## Exocyst complex component SEC3A (SEC3A) in Arabidopsis thaliana [Q9SX85]

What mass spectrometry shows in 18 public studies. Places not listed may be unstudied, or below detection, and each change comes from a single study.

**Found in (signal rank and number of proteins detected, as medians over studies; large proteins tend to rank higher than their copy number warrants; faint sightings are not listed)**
* root  no. 1700 of 6600 (5 studies, 1500 to 1800)
* seed  no. 2100 of 7800 (1 study)
* shoot  no. 2200 of 5200 (4 studies, 1700 to 2700)
* seedling  no. 2200 of 5100 (6 studies, 1800 to 3000)
* whole plant  no. 3800 of 8500 (2 studies, 3200 to 4300)

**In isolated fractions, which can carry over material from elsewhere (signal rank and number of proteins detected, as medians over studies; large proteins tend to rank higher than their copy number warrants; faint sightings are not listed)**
* cultured cells, clathrin-coated vesicles  no. 640 of 3400 (1 study)
* seed, monosomes  no. 1400 of 6300 (1 study)
* seed, polysomes  no. 1400 of 5300 (1 study)

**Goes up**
* pNHP1 line vs wild type, in leaves of 28-day-old Arabidopsis thaliana plants: 2.2× (n=3)
* pNHP2 line vs wild type, in leaves of 28-day-old Arabidopsis thaliana plants: 2.2× (n=3)

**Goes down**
* 72 h white light vs 0 h (etiolated), in whole seedlings of Arabidopsis thaliana Col-0 grown 3 days in the dark: 2.2× (n=3)
* 96 h white light vs 0 h (etiolated), in whole seedlings of Arabidopsis thaliana Col-0 grown 3 days in the dark: 2.6× (n=3)
* nitrogen starvation vs control with nitrogen, in atg5 knockout, in Arabidopsis thaliana plants: 1.6× (n=4)
* nitrogen starvation vs control with nitrogen, in atg7 knockout, in Arabidopsis thaliana plants: 1.7× (n=4)
* nitrogen starvation vs control with nitrogen, in atg8 nine-gene mutant, in Arabidopsis thaliana plants: 1.5× (n=4)

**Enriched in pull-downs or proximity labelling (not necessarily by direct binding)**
* TurboID-ROP6 pull-down vs TurboID-YFP alone, both IAA-treated, in streptavidin pull-downs from 7-day-old Arabidopsis thaliana seedlings expressing TurboID-Venus-ROP6 vs streptavidin pull-downs from 7-day-old Arabidopsis thaliana seedlings expressing TurboID-YFP: 7× (n=3)